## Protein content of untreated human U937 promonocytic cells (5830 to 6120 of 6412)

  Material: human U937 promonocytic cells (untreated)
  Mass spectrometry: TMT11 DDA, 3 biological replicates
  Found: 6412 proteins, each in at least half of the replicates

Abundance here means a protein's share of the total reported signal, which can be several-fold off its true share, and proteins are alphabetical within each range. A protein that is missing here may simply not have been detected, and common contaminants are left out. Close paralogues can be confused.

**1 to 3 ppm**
  ABCA2 (ATP-binding cassette sub-family A member 2)
  ABHD13 (Protein ABHD13)
  ACTR6 (Actin-related protein 6)
  ADCY7 (Adenylate cyclase type 7)
  AGGF1 (Angiogenic factor with G patch and FHA domains 1)
  AGO3 (Protein argonaute-3)
  AKAP10 (A-kinase anchor protein 10, mitochondrial)
  ALCAM (CD166 antigen)
  ALKBH4 (Alpha-ketoglutarate-dependent dioxygenase alkB homolog 4)
  ALKBH8 (tRNA (carboxymethyluridine(34)-5-O)-methyltransferase ALKBH8)
  AMOTL2 (Angiomotin-like protein 2)
  ANKRD16 (Ankyrin repeat domain-containing protein 16)
  AP5B1 (AP-5 complex subunit beta-1)
  ARL15 (ADP-ribosylation factor-like protein 15)
  ARLN (Sarcoplasmic/endoplasmic reticulum calcium ATPase regulator ARLN)
  ARMCX3 (Armadillo repeat-containing X-linked protein 3)
  ARNT (Aryl hydrocarbon receptor nuclear translocator)
  ASXL2 (Putative Polycomb group protein ASXL2)
  ATP8B4 (Probable phospholipid-transporting ATPase IM)
  BAD (Bcl2-associated agonist of cell death)
  BAK1 (Bcl-2 homologous antagonist/killer)
  BCAS3 (BCAS3 microtubule associated cell migration factor)
  BIN1 (Myc box-dependent-interacting protein 1)
  BORA (Protein aurora borealis)
  BPGM (Bisphosphoglycerate mutase)
  BRD1 (Bromodomain-containing protein 1)
  C16orf54 (Transmembrane protein C16orf54)
  C18orf32 (UPF0729 protein C18orf32)
  C5orf24 (UPF0461 protein C5orf24)
  C6orf89 (Bombesin receptor-activated protein C6orf89)
  CA13 (Carbonic anhydrase 13)
  CA5B (Carbonic anhydrase 5B, mitochondrial)
  CARD6 (Caspase recruitment domain-containing protein 6)
  CASP9 (Caspase-9)
  CCDC168 (Leucine-rich repeat transmembrane protein CCDC168)
  CCDC28A (Coiled-coil domain-containing protein 28A)
  CCM2 (Cerebral cavernous malformations 2 protein)
  CCNC (Cyclin-C)
  CCNL1 (Cyclin-L1)
  CD36 (Platelet glycoprotein 4)
  CD82 (CD82 antigen)
  CDS2 (Phosphatidate cytidylyltransferase 2)
  CENPI (Centromere protein I)
  CEP63 (Centrosomal protein of 63 kDa)
  CINP (Cyclin-dependent kinase 2-interacting protein)
  CKLF (Chemokine-like factor)
  CLEC12A (C-type lectin domain family 12 member A)
  CNOT6 (CCR4-NOT transcription complex subunit 6)
  CNST (Consortin)
  COX18 (Cytochrome c oxidase assembly protein COX18, mitochondrial)
  CPNE4 (Copine-4)
  CREBBP (CREB-binding protein)
  CRIPT (Cysteine-rich PDZ-binding protein)
  CSGALNACT2 (Chondroitin sulfate N-acetylgalactosaminyltransferase 2)
  CTDNEP1 (CTD nuclear envelope phosphatase 1)
  CUL9 (Cullin-9)
  CYB5R1 (NADH-cytochrome b5 reductase 1)
  CYHR1 (Cysteine and histidine-rich protein 1)
  DBN1 (Drebrin)
  DCAKD (Dephospho-CoA kinase domain-containing protein)
  DDX11L8 (Putative ATP-dependent DNA helicase DDX11-like protein 8)
  DEGS1 (Sphingolipid delta(4)-desaturase DES1)
  DENND11 (DENN domain-containing protein 11)
  DEPDC5 (GATOR1 complex protein DEPDC5)
  DGKD (Diacylglycerol kinase delta)
  DGKH (Diacylglycerol kinase eta)
  DISC1 (Disrupted in schizophrenia 1 protein)
  DMAC2L (ATP synthase subunit s, mitochondrial)
  DNAAF2 (Protein kintoun)
  DNAH17 (Dynein axonemal heavy chain 17)
  DNAJB14 (DnaJ homolog subfamily B member 14)
  DNAJC25 (DnaJ homolog subfamily C member 25)
  DOCK9 (Dedicator of cytokinesis protein 9)
  E2F8 (Transcription factor E2F8)
  EAF2 (ELL-associated factor 2)
  EAPP (E2F-associated phosphoprotein)
  EFCAB5 (EF-hand calcium-binding domain-containing protein 5)
  EHD2 (EH domain-containing protein 2)
  ELK1 (ETS domain-containing protein Elk-1)
  ENDOD1 (Endonuclease domain-containing 1 protein)
  EPS8 (Epidermal growth factor receptor kinase substrate 8)
  ERICH1 (Glutamate-rich protein 1)
  ETNK1 (Ethanolamine kinase 1)
  ETV3 (ETS translocation variant 3)
  FAM20B (Glycosaminoglycan xylosylkinase)
  FAM234B (Protein FAM234B)
  FAM241A (Uncharacterized protein FAM241A)
  FAM98C (Protein FAM98C)
  FBXO5 (F-box only protein 5)
  FCAR (Immunoglobulin alpha Fc receptor)
  FCSK (L-fucose kinase)
  FGR (Tyrosine-protein kinase Fgr)
  FIRRM (FIGNL1-interacting regulator of recombination and mitosis)
  FLVCR1 (Choline/ethanolamine transporter FLVCR1)
  FOXRED2 (FAD-dependent oxidoreductase domain-containing protein 2)
  FSD1L (FSD1-like protein)
  FUT8 (Alpha-(1,6)-fucosyltransferase)
  GABPB2 (GA-binding protein subunit beta-2)
  GAPT (Protein GAPT)
  GET1 (Guided entry of tail-anchored proteins factor 1)
  GIMAP6 (GTPase IMAP family member 6)
  GLCCI1 (Glucocorticoid-induced transcript 1 protein)
  GSPT2 (Eukaryotic peptide chain release factor GTP-binding subunit ERF3B)
  GZF1 (GDNF-inducible zinc finger protein 1)
  HAAO (3-hydroxyanthranilate 3,4-dioxygenase)
  HCFC2 (Host cell factor 2)
  HEATR6 (HEAT repeat-containing protein 6)
  HECTD4 (Probable E3 ubiquitin-protein ligase HECTD4)
  HERC5 (E3 ISG15--protein ligase HERC5)
  HMX3 (Homeobox protein HMX3)
  HOOK2 (Protein Hook homolog 2)
  HPS5 (BLOC-2 complex member HPS5)
  HRAS (GTPase HRas)
  HSP90AA2P (Heat shock protein HSP 90-alpha A2)
  HSP90AA4P (Putative heat shock protein HSP 90-alpha A4)
  ICAM2 (Intercellular adhesion molecule 2)
  IFRD1 (Interferon-related developmental regulator 1)
  IMPACT (Protein IMPACT)
  ITFG2 (KICSTOR complex protein ITFG2)
  ITPRID2 (Protein ITPRID2)
  JMJD1C (Probable JmjC domain-containing histone demethylation protein 2C)
  KANSL3 (KAT8 regulatory NSL complex subunit 3)
  KAT5 (Histone acetyltransferase KAT5)
  KAT6A (Histone acetyltransferase KAT6A)
  KDM1B (Lysine-specific histone demethylase 2)
  KDM4A (Lysine-specific demethylase 4A)
  KIR3DX1 (Putative killer cell immunoglobulin-like receptor-like protein KIR3DX1)
  KLHL25 (Kelch-like protein 25)
  KLHL26 (Kelch-like protein 26)
  KRIT1 (Krev interaction trapped protein 1)
  L3HYPDH (Trans-3-hydroxy-L-proline dehydratase)
  L3MBTL3 (Lethal(3)malignant brain tumor-like protein 3)
  LIAS (Lipoyl synthase, mitochondrial)
  LIN37 (Protein lin-37 homolog)
  LONP2 (Lon protease homolog 2, peroxisomal)
  LRRC1 (Leucine-rich repeat-containing protein 1)
  LYRM2 (LYR motif-containing protein 2)
  MAD2L1BP (MAD2L1-binding protein)
  MAN1A2 (Mannosyl-oligosaccharide 1,2-alpha-mannosidase IB)
  MAN1B1 (Endoplasmic reticulum mannosyl-oligosaccharide 1,2-alpha-mannosidase)
  MEAK7 (MTOR-associated protein MEAK7)
  MED13 (Mediator of RNA polymerase II transcription subunit 13)
  METTL15 (12S rRNA N(4)-cytidine methyltransferase METTL15)
  MFNG (Beta-1,3-N-acetylglucosaminyltransferase manic fringe)
  MFSD6 (Major facilitator superfamily domain-containing protein 6)
  MGA (MAX gene-associated protein)
  MGRN1 (E3 ubiquitin-protein ligase MGRN1)
  MLLT10 (Protein AF-10)
  MOCS2 (Molybdopterin synthase catalytic subunit)
  MOCS3 (Adenylyltransferase and sulfurtransferase MOCS3)
  MRPL18 (Large ribosomal subunit protein uL18m)
  MRPL32 (Large ribosomal subunit protein bL32m)
  MSRB3 (Methionine-R-sulfoxide reductase B3)
  MTA3 (Metastasis-associated protein MTA3)
  MVB12B (Multivesicular body subunit 12B)
  MYADM (Myeloid-associated differentiation marker)
  MYO18B (Unconventional myosin-XVIIIb)
  NAAA (N-acylethanolamine-hydrolyzing acid amidase)
  NARF (Nuclear prelamin A recognition factor)
  NCF1 (Neutrophil cytosol factor 1)
  NDUFAF6 (NADH dehydrogenase (ubiquinone) complex I, assembly factor 6)
  NEIL2 (Endonuclease 8-like 2)
  NFATC2 (Nuclear factor of activated T-cells, cytoplasmic 2)
  NIT1 (Deaminated glutathione amidase)
  NKX1-1 (NK1 transcription factor-related protein 1)
  NLRC3 (NLR family CARD domain-containing protein 3)
  NMNAT3 (Nicotinamide/nicotinic acid mononucleotide adenylyltransferase 3)
  NMT2 (Glycylpeptide N-tetradecanoyltransferase 2)
  NOA1 (Nitric oxide-associated protein 1)
  NUMBL (Numb-like protein)
  OGFOD2 (2-oxoglutarate and iron-dependent oxygenase domain-containing protein 2)
  ORAI1 (Calcium release-activated calcium channel protein 1)
  OSBP2 (Oxysterol-binding protein 2)
  OSBPL1A (Oxysterol-binding protein-related protein 1)
  P2RX4 (P2X purinoceptor 4)
  PABIR1 (PPP2R1A-PPP2R2A-interacting phosphatase regulator 1)
  PACC1 (Proton-activated chloride channel)
  PACS1 (Phosphofurin acidic cluster sorting protein 1)
  PALD1 (Paladin)
  PANK3 (Pantothenate kinase 3)
  PARD3 (Partitioning defective 3 homolog)
  PARP9 (Protein mono-ADP-ribosyltransferase PARP9)
  PDE4D (3',5'-cyclic-AMP phosphodiesterase 4D)
  PDZD11 (PDZ domain-containing protein 11)
  PHF1 (PHD finger protein 1)
  PHF21A (PHD finger protein 21A)
  PIGN (GPI ethanolamine phosphate transferase 1)
  PIP4P1 (Type 1 phosphatidylinositol 4,5-bisphosphate 4-phosphatase)
  PKNOX1 (Homeobox protein PKNOX1)
  PLS3 (Plastin-3)
  PLSCR1 (Phospholipid scramblase 1)
  POLR1H (DNA-directed RNA polymerase I subunit RPA12)
  POLR3G (DNA-directed RNA polymerase III subunit RPC7)
  POLR3GL (DNA-directed RNA polymerase III subunit RPC7-like)
  PON2 (Serum paraoxonase/arylesterase 2)
  PPIP5K1 (Inositol hexakisphosphate and diphosphoinositol-pentakisphosphate kinase 1)
  PPP1R11 (E3 ubiquitin-protein ligase PPP1R11)
  PPP1R13L (RelA-associated inhibitor)
  PPT2 (Lysosomal thioesterase PPT2)
  PRDM10 (PR domain zinc finger protein 10)
  PRR11 (Proline-rich protein 11)
  PSEN1 (Presenilin-1)
  PSTPIP2 (Proline-serine-threonine phosphatase-interacting protein 2)
  PTAR1 (Protein prenyltransferase alpha subunit repeat-containing protein 1)
  PTTG1 (Securin)
  R3HDM1 (R3H domain-containing protein 1)
  RAC3 (Ras-related C3 botulinum toxin substrate 3)
  RAD17 (Cell cycle checkpoint protein RAD17)
  RAD54L (DNA repair and recombination protein RAD54-like)
  RALGAPA2 (Ral GTPase-activating protein subunit alpha-2)
  RBFOX2 (RNA binding protein fox-1 homolog 2)
  RBKS (Ribokinase)
  RC3H1 (Roquin-1)
  RFXANK (DNA-binding protein RFXANK)
  RHBDD2 (Rhomboid domain-containing protein 2)
  RHOC (Rho-related GTP-binding protein RhoC)
  RHOF (Rho-related GTP-binding protein RhoF)
  RIN3 (Ras and Rab interactor 3)
  RIOK3 (Serine/threonine-protein kinase RIO3)
  RIPK3 (Receptor-interacting serine/threonine-protein kinase 3)
  RLIG1 (RNA ligase 1)
  RNPC3 (RNA-binding region-containing protein 3)
  RPUSD3 (Mitochondrial mRNA pseudouridine synthase RPUSD3)
  RRAS (Ras-related protein R-Ras)
  RTTN (Rotatin)
  SAMD4B (Protein Smaug homolog 2)
  SARAF (Store-operated calcium entry-associated regulatory factor)
  SCNM1 (Sodium channel modifier 1)
  SCYL3 (Protein-associating with the carboxyl-terminal domain of ezrin)
  SENP2 (Sentrin-specific protease 2)
  SENP6 (Sentrin-specific protease 6)
  SEPTIN10 (Septin-10)
  SGO2 (Shugoshin 2)
  SH3RF1 (E3 ubiquitin-protein ligase SH3RF1)
  SIGLEC12 (Sialic acid-binding Ig-like lectin 12)
  SIRT3 (NAD-dependent protein deacetylase sirtuin-3, mitochondrial)
  SLC12A2 (Solute carrier family 12 member 2)
  SLC26A6 (Solute carrier family 26 member 6)
  SLC29A3 (Equilibrative nucleoside transporter 3)
  SLC30A1 (Proton-coupled zinc antiporter SLC30A1)
  SLC35E1 (Solute carrier family 35 member E1)
  SLC9A6 (Sodium/hydrogen exchanger 6)
  SLCO4A1 (Solute carrier organic anion transporter family member 4A1)
  SMYD2 (N-lysine methyltransferase SMYD2)
  SNRNP48 (U11/U12 small nuclear ribonucleoprotein 48 kDa protein)
  SNX11 (Sorting nexin-11)
  SPECC1L (Cytospin-A)
  STARD3 (StAR-related lipid transfer protein 3)
  STMN3 (Stathmin-3)
  STXBP5L (Syntaxin-binding protein 5-like)
  SUMF1 (Formylglycine-generating enzyme)
  SZT2 (KICSTOR complex protein SZT2)
  TADA3 (Transcriptional adapter 3)
  TATDN2 (3'-5' RNA nuclease TATDN2)
  TBC1D10C (Carabin)
  TBC1D22B (TBC1 domain family member 22B)
  TBC1D7 (TBC1 domain family member 7)
  TCF19 (Transcription factor 19)
  TCF3 (Transcription factor E2-alpha)
  TCP11L1 (T-complex protein 11-like protein 1)
  TGFB1I1 (Transforming growth factor beta-1-induced transcript 1 protein)
  TM7SF3 (Transmembrane 7 superfamily member 3)
  TMEM128 (Transmembrane protein 128)
  TMEM223 (Transmembrane protein 223)
  TMEM68 (DGAT1/2-independent enzyme synthesizing storage lipids)
  TMEM87B (Transmembrane protein 87B)
  TNFAIP3 (Tumor necrosis factor alpha-induced protein 3)
  TNFAIP8L3 (Tumor necrosis factor alpha-induced protein 8-like protein 3)
  TNK2 (Activated CDC42 kinase 1)
  TP53BP2 (Apoptosis-stimulating of p53 protein 2)
  TRIM14 (Tripartite motif-containing protein 14)
  TRIO (Triple functional domain protein)
  TRIP10 (Cdc42-interacting protein 4)
  TRUB2 (Pseudouridylate synthase TRUB2, mitochondrial)
  TSPYL2 (Testis-specific Y-encoded-like protein 2)
  TUBB4A (Tubulin beta-4A chain)
  TUBGCP6 (Gamma-tubulin complex component 6)
  TYMP (Thymidine phosphorylase)
  UBE2F (NEDD8-conjugating enzyme UBE2F)
  UBN1 (Ubinuclein-1)
  UGGT2 (UDP-glucose:glycoprotein glucosyltransferase 2)
  UPF3A (Regulator of nonsense transcripts 3A)
  VAMP2 (Vesicle-associated membrane protein 2)
  VPS13B (Intermembrane lipid transfer protein VPS13B)
  WDR13 (WD repeat-containing protein 13)
  WRAP53 (Telomerase Cajal body protein 1)
  YAF2 (YY1-associated factor 2)
  ZBTB21 (Zinc finger and BTB domain-containing protein 21)
  ZHX3 (Zinc fingers and homeoboxes protein 3)
  ZNF800 (Zinc finger protein 800)
  ZRSR2 (U2 small nuclear ribonucleoprotein auxiliary factor 35 kDa subunit-related protein 2)